# Proteins co-purifying with GFP-tagged FRUITFULL from Arabidopsis thaliana inflorescence meristem nuclei

FRUITFULL (FUL, also called AGL8) is a MADS-box transcription factor that helps control flowering and fruit development, and MADS-box proteins act in multimeric complexes. A GFP-tagged FUL under its own promoter was expressed in plants carrying an ap1 cal double mutation and an uninduced 35S:AP1-GR transgene. These plants form masses of inflorescence meristems instead of flowers. Nuclei were isolated from this meristem tissue, and FUL-GFP was immunoprecipitated with anti-GFP beads and compared with the same anti-GFP pull-down from plants of the same background lacking the tagged protein.

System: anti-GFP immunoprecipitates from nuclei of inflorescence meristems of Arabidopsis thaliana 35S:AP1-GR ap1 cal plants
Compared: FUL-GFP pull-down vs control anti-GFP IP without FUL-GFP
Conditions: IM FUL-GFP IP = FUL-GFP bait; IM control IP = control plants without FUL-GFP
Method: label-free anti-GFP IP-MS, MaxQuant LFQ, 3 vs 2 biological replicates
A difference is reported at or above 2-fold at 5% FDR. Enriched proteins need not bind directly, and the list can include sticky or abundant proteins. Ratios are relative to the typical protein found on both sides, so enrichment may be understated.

Of 112 proteins tested, 97 were enriched.

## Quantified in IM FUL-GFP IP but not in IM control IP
AGL8 Agamous-like MADS-box protein AGL8: 3/3 replicates
RPL9B Large ribosomal subunit protein uL6z/uL6y: 3/3 replicates
At1g52740/H2AV/At2g38810/… Probable histone H2A variant 3: 3/3 replicates
At5g59870 Probable histone H2A.7: 3/3 replicates
TUBB2/TUBB3 Tubulin beta-2 chain: 3/3 replicates
At3g20670 Probable histone H2A.2: 3/3 replicates
RPS3B Small ribosomal subunit protein uS3y: 3/3 replicates
CAM1/CAM4/CAM2/… Calmodulin-1: 3/3 replicates
BAG7 BAG family molecular chaperone regulator 7: 3/3 replicates
RPS4B/RPS4D/RPS4A Small ribosomal subunit protein eS4y: 3/3 replicates
RPL7C Large ribosomal subunit protein uL30x: 3/3 replicates
DRP1A Phragmoplastin DRP1A: 3/3 replicates
TUBA2/TUBA6/TUBA4/… Tubulin alpha-2 chain: 3/3 replicates
CHR17 ISWI chromatin-remodeling complex ATPase CHR17: 3/3 replicates
RPS7C Small ribosomal subunit protein eS7x: 3/3 replicates
RPL5A/RPL5B Large ribosomal subunit protein uL18z: 3/3 replicates
RPL30C/RPL30A Large ribosomal subunit protein eL30x: 3/3 replicates
At1g50920 Nucleolar GTP-binding protein 1: 3/3 replicates
RPS11A Small ribosomal subunit protein uS17z: 3/3 replicates
DRP2A Dynamin-2A: 3/3 replicates
RPL7B Large ribosomal subunit protein uL30y: 3/3 replicates
RPS26C/RPS26B/RPS26A Small ribosomal subunit protein eS26x: 3/3 replicates
RPS18A Small ribosomal subunit protein uS13z/uS13y/uS13x: 3/3 replicates
RPS15AA/RPS15AC Small ribosomal subunit protein uS8z/uS8w: 3/3 replicates
At5g27670 Probable histone H2A.5: 3/3 replicates
LHCB1.3/LHCB1.1/LHCB1.2/… Chlorophyll a-b binding protein 1, chloroplastic: 3/3 replicates
RPS13B Small ribosomal subunit protein uS15y: 3/3 replicates
RPS2C/RPS2A/RPS2B Small ribosomal subunit protein uS5x: 3/3 replicates
RPL14B Large ribosomal subunit protein eL14y: 3/3 replicates
RPS27AB/RPS27AC/RPS27AA/… Ubiquitin-ribosomal protein eS31y fusion protein: 3/3 replicates
At3g06530 Uncharacterized protein At3g06530: 3/3 replicates
PRP8A/PRP8B Pre-mRNA-processing-splicing factor 8A: 3/3 replicates
RPL34A/RPL34B Large ribosomal subunit protein eL34z: 3/3 replicates
RPS16A/RPS16C Small ribosomal subunit protein uS9z: 3/3 replicates
RPS15A Small ribosomal subunit protein uS19u: 3/3 replicates
RPL26A Large ribosomal subunit protein uL24z: 3/3 replicates
RPL10AA Large ribosomal subunit protein uL1z: 3/3 replicates
FKBP53 Peptidyl-prolyl cis-trans isomerase FKBP53: 3/3 replicates
RPS5B/RPS5A Small ribosomal subunit protein uS7y: 3/3 replicates
RRP5 rRNA biogenesis protein RRP5: 3/3 replicates
RPS7A Small ribosomal subunit protein eS7z: 3/3 replicates
APUM24 Pumilio homolog 24: 3/3 replicates
SBT1.6 Subtilisin-like protease SBT1.6: 3/3 replicates
VSP1 Vegetative storage protein 1: 3/3 replicates
RPL17A/RPL17B Large ribosomal subunit protein uL22z: 3/3 replicates
EXL3 Protein EXORDIUM-like 3: 3/3 replicates
SOC1 MADS-box protein SOC1: 3/3 replicates
EXPA6 Expansin-A6: 3/3 replicates
RPS3AB Small ribosomal subunit protein eS1y: 3/3 replicates
MPT3 Mitochondrial phosphate carrier protein 3, mitochondrial: 3/3 replicates
TUBB7 Tubulin beta-7 chain: 3/3 replicates
RPS24B Small ribosomal subunit protein eS24y: 3/3 replicates
RPS3AA Small ribosomal subunit protein eS1z: 3/3 replicates
SKS4 At4g22010: 3/3 replicates
HSP70-1/HSP70-2/HSP70-4/… Heat shock 70 kDa protein 1: 3/3 replicates
RPL7A Large ribosomal subunit protein uL30z: 3/3 replicates
SMD3B/At1g20600/SMD3A Small nuclear ribonucleoprotein SmD3b: 3/3 replicates
RH7 DEAD-box ATP-dependent RNA helicase 7: 3/3 replicates
RPL21A/RPL21E Large ribosomal subunit protein eL21z/eL21y: 3/3 replicates
RPS6B Small ribosomal subunit protein eS6y: 3/3 replicates
At5g14170 SWI/SNF complex component SNF12 homolog: 3/3 replicates
RPL35AC/RPL35AD/RPL35AA/… Large ribosomal subunit protein eL33y: 3/3 replicates
HSBP Heat shock factor-binding protein: 3/3 replicates
PDS5C Sister chromatid cohesion protein PDS5 homolog C: 3/3 replicates
SMD1B/SMD1A Small nuclear ribonucleoprotein SmD1b: 3/3 replicates
At1g10490 RNA cytidine acetyltransferase 1: 3/3 replicates
EXL4 Protein EXORDIUM-like 4: 3/3 replicates
RPS27B/RPS27A Small ribosomal subunit protein eS27y: 3/3 replicates
RPS19A/RPS19C/RPS19B Small ribosomal subunit protein eS19z: 3/3 replicates
At2g21390/At1g62020 Coatomer subunit alpha-2: 3/3 replicates
HDA15 Histone deacetylase 15: 3/3 replicates
RPS11C/RPS11B Small ribosomal subunit protein uS17x: 3/3 replicates
FGT1 Protein FORGETTER 1: 3/3 replicates
FIB2 rRNA 2'-O-methyltransferase fibrillarin 2: 3/3 replicates
RPS3A/RPS3C Small ribosomal subunit protein uS3z: 3/3 replicates
RPL13B/RPL13D Large ribosomal subunit protein eL13z: 3/3 replicates
LHCB5 Chlorophyll a-b binding protein CP26, chloroplastic: 3/3 replicates
DTC Mitochondrial dicarboxylate/tricarboxylate transporter DTC: 3/3 replicates
RPL12A/RPL12C/RPL12B Large ribosomal subunit protein uL11z: 3/3 replicates
DIM Delta(24)-sterol reductase: 3/3 replicates
rpl2-A Large ribosomal subunit protein uL2cz/uL2cy: 3/3 replicates
RPL23A Large ribosomal subunit protein uL14x/uL14z/uL14y: 3/3 replicates
TIF4A-3/EIF4A1/TIF4A-2 Eukaryotic initiation factor 4A-3: 3/3 replicates
MOJ9.20 Eukaryotic aspartyl protease family protein: 3/3 replicates
RPL30B Large ribosomal subunit protein eL30y: 3/3 replicates
At2g47640 Small nuclear ribonucleoprotein Sm D2: 3/3 replicates
MSJ1.26 DNA polymerase V family: 3/3 replicates
BRR2A DExH-box ATP-dependent RNA helicase DExH12: 3/3 replicates
rps4 Small ribosomal subunit protein uS4c: 3/3 replicates
DRP1E Phragmoplastin DRP1E: 3/3 replicates
At4g30990 ARM repeat superfamily protein: 3/3 replicates
At2g30620 Histone H1.2: 3/3 replicates
ECR Very-long-chain enoyl-CoA reductase: 3/3 replicates
CHR11 ISWI chromatin-remodeling complex ATPase CHR11: 3/3 replicates
DRP2B Dynamin-2B: 3/3 replicates
NOP5-1 Probable nucleolar protein 5-1: 3/3 replicates
rpl22 Large ribosomal subunit protein uL22c: 3/3 replicates

The bait itself (AGL8/FUL) ranks first, and a SWI/SNF chromatin-remodelling subunit (SNF12 homolog) and the splicing factor Sm D2 co-purify with it. Ribosomal proteins, histones, tubulin and calmodulin are frequent background in nuclear pull-downs, so their enrichment does not by itself show direct binding to FUL.